Title: 40S ribosomal protein S26 (LOC123105612), Triticum aestivum

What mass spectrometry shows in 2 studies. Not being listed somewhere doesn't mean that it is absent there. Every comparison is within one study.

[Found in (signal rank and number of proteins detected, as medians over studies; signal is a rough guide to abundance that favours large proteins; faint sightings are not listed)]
- root	rank 170 of 6100 (1 study)
- leaf	rank 300 of 4100 (1 study)

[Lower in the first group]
- drought (20% PEG-6000, 8 days) vs control [leaves of hydroponically grown wheat seedlings (cultivar Leningradskaya 6)]: 1.6-fold (n=3)